## Small molecules identified in stool from people with ulcerative colitis

Stool samples from people with ulcerative colitis, collected at several points during clinical follow-up, were extracted in aqueous methanol and analysed by untargeted liquid chromatography–tandem mass spectrometry. Compounds were named by matching fragment spectra to spectral libraries. Ulcerative colitis is an inflammatory bowel disease confined to the colon, and stool metabolites include host, dietary, drug and microbial products.

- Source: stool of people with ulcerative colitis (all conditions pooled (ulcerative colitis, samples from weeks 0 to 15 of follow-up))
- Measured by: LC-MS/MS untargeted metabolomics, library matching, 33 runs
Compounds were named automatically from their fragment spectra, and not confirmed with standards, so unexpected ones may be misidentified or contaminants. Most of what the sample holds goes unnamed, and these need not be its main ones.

molecule	runs_identified_in
Valylproline	29/33
Glycyl-phenylalanine	28/33
Asp-Phe	25/33
Asparaginyl-phenylalanine	25/33
Tyrosine	25/33
Tyrosyl-proline	24/33
Thr-Phe	20/33
Cholic acid	18/33
Glutamic acid	18/33
Serylphenylalanine	17/33
Histidine	14/33
Hypaphorine	13/33
4'-O-Demethyl pantoprazole sulfide	12/33
Pantothenic acid	12/33
Valylphenylalanine	12/33
Glycyl-Valine	10/33
Arginine	9/33
Citrulline	9/33
Methionine	9/33
N1-Acetylspermidine	9/33
N1-Acetylspermine	9/33
Piperine	9/33
Amoxicillin	8/33
Glu-Tyr	8/33
Glycocholic acid	8/33
Kynurenine	8/33
Tetrahydroharman-3-carboxylic acid	8/33
Val-Pro-Pro	8/33
Cystine	7/33
Glycoursodeoxycholic acid	7/33
Tyrosyl-Valine	7/33
Gly-Tyr	6/33
pyroGlu-Pro	6/33
Trp-Gly	6/33
Cortisol	5/33
Met-C4:0	5/33
Met-Phe	5/33
N,N'-Diacetylcadaverine	5/33
Trihydroxycholestanoic acid	5/33
Val-Trp	5/33
Pyroglutamyl-Met	4/33
Thr-Pro	4/33
12-Ketolithocholic acid	3/33
Fructosyl-lysine	3/33
Jasmonic acid	3/33
N-Acetylphenylalanine	3/33
N-Acetylputrescine	3/33
Pantoprazole	3/33
Phenylacetylaspartic acid	3/33
Demethoxycurcumin	2/33
Diferuloylputrescine	2/33
Met-Val	2/33
Methionine sulfoxide	2/33
N,N'-Diacetylputrescine	2/33
N-Acetylmuramic acid	2/33
N6-Succinyladenosine	2/33
Pantoprazole sulfide	2/33
Phenylacetylglutamine	2/33
Piperolein B	2/33

Dipeptides and amino acids are the most often identified compounds, and cholic acid and glycine-conjugated bile acids are also present. Several drugs or drug metabolites appear, including amoxicillin and pantoprazole with its metabolites, and cortisol may partly reflect corticosteroid treatment; these reflect patient medication. Piperine and demethoxycurcumin are dietary plant compounds. The runs pool samples taken at several time points during follow-up, so many come from the same people rather than from separate individuals.